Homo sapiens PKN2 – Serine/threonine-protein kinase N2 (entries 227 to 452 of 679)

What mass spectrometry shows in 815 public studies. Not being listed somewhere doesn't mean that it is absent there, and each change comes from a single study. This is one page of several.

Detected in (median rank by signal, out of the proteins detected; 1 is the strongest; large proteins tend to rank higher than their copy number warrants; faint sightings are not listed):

- HPNE cells	#2000 of 4900 (1 study)
- brain microvascular endothelial cells	#2000 of 4900 (5 studies, 1700 to 2400)
- colon organoids	#2100 of 5400 (2 studies, 1200 to 3000)
- low-grade serous ovarian carcinoma cell lines	#2100 of 5500 (1 study)
- NALM-6 cells	#2600 of 8100 (1 study)
- jejunal mucosa	#2300 of 6400 (1 study)
- adrenal gland	#2400 of 6900 (2 studies, 1600 to 3200)
- ES-2 cells	#2000 of 4800 (1 study)
- retinal pigment epithelium	#2500 of 7100 (1 study)
- HFFF2 cells (Homo sapiens with Human betaherpesvirus 5)	#2400 of 6800 (1 study)
- cerebral organoids	#2500 of 7200 (4 studies, 2100 to 4200)
- TT cells	#2600 of 8100 (1 study)
- Ishikawa cells	#2100 of 5400 (2 studies, 1900 to 2400)
- prostate cancer cells	#2500 of 7100 (3 studies, 670 to 2800)
- LNCaP cells	#2300 of 6100 (6 studies, 1100 to 3200)
- QBI-293 cells	#2400 of 7000 (1 study)
- melanoma	#2500 of 7400 (2 studies, 2400 to 2700)
- spleen	#1700 of 3200 (1 study)
- PANC-1 and stellate cell co-culture	#1400 of 2200 (1 study)
- A549 cells	#2400 of 6500 (24 studies, middle half 2100 to 2800)
- Hep3B2.1-7 cells	#2400 of 6600 (1 study)
- iPSC-derived neural cells	#2700 of 8300 (1 study)
- colon goblet cells	#2500 of 6800 (1 study)
- DLD-1 cells	#2000 of 4600 (7 studies, 1200 to 3100)
- AGS cells	#2200 of 5300 (3 studies, 2000 to 2900)
- HepG2 cells	#2400 of 6200 (19 studies, middle half 2100 to 3000)
- LS1034 cells	#2700 of 7900 (1 study)
- CaOV3 cells	#2100 of 5000 (1 study)
- endothelial colony forming cells	#2800 of 8300 (1 study)
- HCT-15 cells	#2300 of 5900 (2 studies, 1700 to 2900)
- midbrain organoids	#2400 of 6300 (1 study)
- bladder cancer cell lines	#2100 of 4900 (1 study)
- pericytes (Homo sapiens with Human immunodeficiency virus 1 with Severe acute respiratory syndrome coronavirus 2)	#2500 of 6500 (1 study)
- synovial membrane	#2600 of 7000 (1 study)
- blood outgrowth endothelial cells	#2800 of 8300 (1 study)
- DKFZ-BT40 cells	#2300 of 5600 (1 study)
- iPSC-derived astrocytes (Homo sapiens with JC polyomavirus)	#2700 of 7600 (1 study)
- RD cells	#2700 of 7700 (2 studies, 2000 to 3500)
- pericytes (Homo sapiens with Severe acute respiratory syndrome coronavirus 2)	#2500 of 6500 (1 study)
- N/TERT keratinocytes	#2100 of 4700 (1 study)
- coronary artery smooth muscle cells	#2000 of 4000 (1 study)
- aortic smooth muscle cells	#2300 of 5300 (1 study)
- Hs 578T cells	#2300 of 5600 (2 studies, 1300 to 3300)
- HFF-1 cells (Homo sapiens with Human betaherpesvirus 5)	#2200 of 5100 (1 study)
- MFM223 and MDA-MB-231 cells	#2600 of 6900 (1 study)
- HK-2 cells (Homo sapiens with Severe acute respiratory syndrome coronavirus 2)	#2100 of 4300 (1 study)
- HBEC3-KT cells	#2100 of 4600 (1 study)
- synovial fibroblasts	#2400 of 6000 (1 study)
- skin fibroblasts	#2000 of 3900 (6 studies, 1100 to 5600)
- trophectoderm stem cells	#1800 of 3000 (1 study)
- intrahepatic cholangiocarcinoma cell lines	#1700 of 2700 (1 study)
- SCaBER cells	#2400 of 5400 (1 study)
- colon	#2400 of 5600 (2 studies, 2300 to 2600)
- esophagus	#2200 of 4600 (4 studies, 970 to 2500)
- embryonic stem cells	#2700 of 7200 (5 studies, 1600 to 3200)
- CHLA-266 cells	#1700 of 2700 (1 study)
- brain endothelial cells	#3000 of 8500 (1 study)
- PL45 cells	#1600 of 2500 (1 study)
- podocytes	#1800 of 2900 (1 study)
- A-498 cells	#2800 of 7400 (1 study)
- liver endothelial cells	#3000 of 8400 (1 study)
- A549 cells (Homo sapiens with Influenza A virus)	#2700 of 7100 (4 studies, 2500 to 3600)
- colorectal adenoma	#2400 of 5200 (2 studies, 2200 to 2500)
- A375 cells	#2600 of 6000 (12 studies, middle half 2100 to 2900)
- NUGC cells	#1600 of 2200 (1 study)
- skeletal muscle myotubes	#1900 of 3300 (1 study)
- adipose-derived stem cells	#1800 of 3100 (1 study)
- cardiac endothelial cells	#3000 of 8400 (1 study)
- OV81.2 cells	#2800 of 7200 (1 study)
- Hs 766T cells	#1700 of 2700 (1 study)
- MCF7 and T47D cells	#2900 of 7400 (1 study)
- kidney	#2200 of 4500 (3 studies, 2000 to 2700)
- iPSC-derived podocytes	#1900 of 3400 (1 study)
- mesenchymal stem cells	#2800 of 6900 (2 studies, 2400 to 3100)
- RCC4 cells	#2600 of 6300 (1 study)
- differentiated neural progenitor cells	#2600 of 5900 (1 study)
- HEK293A cells	#2200 of 4400 (1 study)
- LS174T cells	#2300 of 4700 (2 studies, 2000 to 2600)
- SH-SY5Y cells	#3000 of 8000 (10 studies, middle half 2600 to 3400)
- lung	#2900 of 7300 (4 studies, 2300 to 3600)
- neural progenitor cells	#2900 of 7300 (3 studies, 2600 to 3900)
- kidney endothelial cells	#3100 of 8500 (1 study)
- pancreatic tumor epithelium	#1900 of 3200 (1 study)
- Calu-3 cells	#2900 of 7400 (2 studies, 2100 to 3800)
- HGEK-16 gingival keratinocytes (Homo sapiens with Aggregatibacter aphrophilus with Aggregatibacter actinomycetemcomitans)	#2000 of 3300 (1 study)
- colon cancer cells	#2700 of 6100 (1 study)
- ERα-CALUX cells	#2300 of 4700 (1 study)
- aortic endothelial cells	#2700 of 6100 (2 studies, 2400 to 3000)
- epidermis	#1800 of 2600 (1 study)
- exocrine pancreas parenchyma	#2600 of 5900 (1 study)
- ovarian carcinoma	#2300 of 4400 (1 study)
- OKF6/TERT1 cells	#2200 of 4100 (1 study)
- NCI-H1650 cells	#2000 of 3300 (1 study)
- lung tumor	#2800 of 6600 (3 studies, 2500 to 4900)
- HMC3 cells	#3100 of 8100 (2 studies, 1900 to 4300)
- VL-17A cells	#2700 of 6100 (1 study)
- bone marrow mesenchymal stromal cells	#2600 of 5800 (1 study)
- dermal fibroblasts	#2600 of 5800 (7 studies, 1500 to 3600)
- A549 cells (Homo sapiens with Severe acute respiratory syndrome coronavirus 2)	#2700 of 6000 (2 studies, 2600 to 2700)
- cortical organoids	#2400 of 4800 (1 study)
- OVSAHO cells	#2400 of 5000 (1 study)
- SK-OV-3 cells	#2400 of 4800 (3 studies, 1900 to 2900)
- HGEK-16 gingival keratinocytes (Homo sapiens with Aggregatibacter aphrophilus)	#2000 of 3300 (1 study)
- embryoid bodies	#3000 of 7200 (1 study)
- exocrine pancreas	#2700 of 5800 (2 studies, 2600 to 2700)
- lung endothelial cells	#3200 of 8500 (1 study)
- HFF-1 cells	#2600 of 5400 (3 studies, 2200 to 2600)
- valve interstitial cells	#3100 of 7600 (1 study)
- DU145 cells	#2800 of 6200 (2 studies, 2300 to 3200)
- coronary artery endothelial cells	#2400 of 4800 (2 studies, 2400 to 2500)
- pancreatic tumor	#3200 of 8200 (2 studies, 2900 to 3500)
- pleura	#2600 of 5500 (1 study)
- BLM cells	#3100 of 7700 (1 study)
- A375R cells	#2700 of 5600 (1 study)
- heart left ventricle	#2900 of 6800 (2 studies, 2600 to 3300)
- SK-N-BE(2) cells	#2700 of 6000 (1 study)
- EBC-1 cells	#3000 of 7100 (1 study)
- OVCAR-3 cells	#3300 of 8700 (2 studies, 2700 to 3900)
- cartilage chondrocytes	#2000 of 3100 (1 study)
- HGEK-16 gingival keratinocytes	#2000 of 3100 (1 study)
- breast tumor	#2500 of 4700 (4 studies, 2400 to 3200)
- pancreas	#2800 of 6200 (3 studies, 2500 to 3700)
- gingival fibroblasts (Homo sapiens with Human alphaherpesvirus 1)	#2600 of 5200 (1 study)
- B cells	#2500 of 4900 (2 studies, 1300 to 3700)
- 92-1 cells	#1900 of 2900 (1 study)
- iPSC-derived macrophages	#3400 of 9100 (1 study)
- iPSC-derived myoblasts	#2700 of 5700 (1 study)
- ileum	#2100 of 3500 (1 study)
- THP-1 cells	#2400 of 4400 (3 studies, 1700 to 3000)
- iPSC-derived cardioids	#2400 of 4600 (1 study)
- hESC-derived organoids	#3000 of 7200 (1 study)
- H226 cells	#2000 of 3100 (1 study)
- THP-1 macrophages (Homo sapiens with Vaccinia virus)	#3100 of 7200 (1 study)
- jejunal enterocytes	#2900 of 6200 (1 study)
- SK-MEL-239 cells	#2500 of 4700 (1 study)
- WM239A cells	#3100 of 7200 (1 study)
- U-87 MG cells	#3300 of 7900 (2 studies, 2800 to 3800)
- HGEK-16 gingival keratinocytes (Homo sapiens with Aggregatibacter actinomycetemcomitans)	#2100 of 3300 (1 study)
- KGN cells	#2400 of 4100 (3 studies, 1800 to 2500)
- RPE1 cells	#2600 of 5100 (2 studies, 2400 to 2900)
- colorectal tumor	#3300 of 8000 (2 studies, 2200 to 4400)
- NIH:OVCAR-3 cells	#2600 of 4900 (1 study)
- SCC61 cells	#2100 of 3300 (1 study)
- NCI-H1975 cells	#3300 of 7900 (1 study)
- ECRF24 cells	#2100 of 3300 (1 study)
- THP-1 macrophages	#3100 of 7100 (1 study)
- Kasumi-1 cells	#2400 of 4200 (1 study)
- MelJuSo cells	#2600 of 5000 (2 studies, 2000 to 3300)
- iPSC-derived microglia	#3100 of 6700 (2 studies, 2700 to 3400)
- pancreatic stellate cells	#2400 of 4200 (1 study)
- brain	#2700 of 5100 (2 studies, 2000 to 3400)
- BxPC-3 cells	#2200 of 3300 (3 studies, 1600 to 2200)
- patient-derived tumoroids	#3100 of 6600 (1 study)
- BE(2)-C cells	#2800 of 5400 (2 studies, 1500 to 4100)
- OCI-Ly1 cells	#3400 of 7900 (1 study)
- fibroblasts (Homo sapiens with Human betaherpesvirus 5)	#3200 of 6900 (1 study)
- mammary epithelial and breast cancer cell lines	#2500 of 4300 (1 study)
- H460 cells	#3100 of 6500 (1 study)
- 22Rv1 cells	#2900 of 5600 (6 studies, 2200 to 3400)
- pancreatic duct-like organoids	#2800 of 5200 (2 studies, 2600 to 3000)
- articular chondrocytes	#3300 of 7200 (1 study)
- KBM-7 cells	#3400 of 7500 (1 study)
- glioblastoma stem cells	#2300 of 3400 (1 study)
- UPMD2 cells	#2200 of 3200 (1 study)
- prostate cancer organoids	#3300 of 7100 (1 study)
- MKL-1 cells (Homo sapiens with Merkel cell polyomavirus)	#2500 of 3900 (1 study)
- Caco-2 cells (Homo sapiens with Severe acute respiratory syndrome coronavirus 2)	#2800 of 5200 (3 studies, 1500 to 3700)
- SW480 cells	#3300 of 6900 (7 studies, 900 to 3800)
- bronchial epithelial cells (Homo sapiens with Severe acute respiratory syndrome coronavirus 2)	#2900 of 5400 (1 study)
- SCC-25 cells	#2300 of 3300 (1 study)
- NT2-D1 cells	#2800 of 4800 (1 study)
- Caco-2 cells	#2900 of 5200 (5 studies, 2100 to 3700)
- iPSC-derived cardiomyocytes	#3100 of 6200 (5 studies, 2000 to 4100)
- bronchial epithelial cells (Homo sapiens with Severe acute respiratory syndrome-related coronavirus)	#2900 of 5400 (1 study)
- transplanted colon organoids	#2700 of 4700 (1 study)
- NCI-H2030 cells	#3000 of 5600 (2 studies, 2900 to 3100)
- A549 cells (Homo sapiens with Human adenovirus C serotype 5)	#3000 of 5600 (1 study)
- oral squamous cell carcinoma	#2700 of 4600 (1 study)
- craniopharyngioma	#2400 of 3600 (1 study)
- WaGa cells (Homo sapiens with Merkel cell polyomavirus)	#2600 of 4200 (1 study)
- medulloblastoma	#3500 of 7700 (2 studies, 2800 to 4300)
- induced pluripotent stem cells	#3600 of 7800 (12 studies, middle half 3100 to 4000)
- K029A cells	#3300 of 6600 (1 study)
- hepatic stellate cells	#3300 of 6400 (1 study)
- ACHN cells	#2400 of 3400 (1 study)
- bone marrow stromal stem cells	#2500 of 3700 (1 study)
- bronchial epithelial cells	#3000 of 5500 (1 study)
- LP-1 cells	#3700 of 8100 (1 study)
- IMR-90 cells	#3600 of 7500 (1 study)
- honeycomb cyst airway	#2500 of 3500 (1 study)
- proximal tubular epithelial cells	#3300 of 6400 (1 study)
- kidney cortex	#3200 of 6200 (1 study)
- breast	#3400 of 6600 (2 studies, 2600 to 4100)
- T cells	#2800 of 4400 (1 study)
- astrocytes	#2900 of 4800 (2 studies, 2500 to 3300)
- right atrium	#3000 of 5200 (2 studies, 2300 to 3700)
- kidney organoids	#2700 of 4200 (1 study)
- Huh7 xenograft tumor (Homo sapiens with Mus musculus)	#2800 of 4400 (1 study)
- epidermis of skin equivalent	#2600 of 3700 (1 study)
- limbal epithelial stem cells	#2700 of 4100 (1 study)
- pancreatic stroma	#3100 of 5300 (1 study)
- OV231 cells	#3600 of 7200 (1 study)
- urinary bladder	#2900 of 4600 (1 study)
- MV4-11 cells	#3900 of 8100 (2 studies, 3100 to 4700)
- nasal epithelium ALI culture (Homo sapiens with Severe acute respiratory syndrome coronavirus 2)	#2900 of 4300 (1 study)
- telencephalic organoids	#3400 of 5900 (1 study)
- SW620 cells	#3600 of 6800 (3 studies, 3200 to 4100)
- SK-MEL-2 cells	#3600 of 6600 (1 study)
- Jurkat cells	#3900 of 7700 (3 studies, 2100 to 4100)
- nasal epithelium ALI culture	#2900 of 4300 (1 study)
- NB1 cells	#4100 of 8300 (2 studies, 3700 to 4500)
- Mast97 cells	#4200 of 8700 (1 study)
- 143B cells	#3100 of 4500 (1 study)
- myotubes	#3200 of 4800 (1 study)
- liver metastasis	#3900 of 7000 (1 study)
- astrocytes (Homo sapiens with Severe acute respiratory syndrome coronavirus 2)	#3500 of 5600 (1 study)
- colon mucosa	#3300 of 4900 (1 study)
- Merkel cell carcinoma xenograft tumor (Homo sapiens with Mus musculus)	#4900 of 11000 (1 study)
- HEK293T cells (Homo sapiens with Severe acute respiratory syndrome coronavirus 2)	#3400 of 5200 (1 study)
- JJN-3 cells	#4400 of 8400 (1 study)
- astrocytes (Homo sapiens with Human immunodeficiency virus 1 with Severe acute respiratory syndrome coronavirus 2)	#3500 of 5600 (1 study)
- hepatocytes	#3400 of 5200 (1 study)
- medulloblastoma tumor	#4300 of 8300 (1 study)
- liver	#3600 of 5600 (5 studies, 1200 to 4600)
- KCNR cells	#4500 of 8700 (1 study)
- OPM-2 cells	#4300 of 8100 (1 study)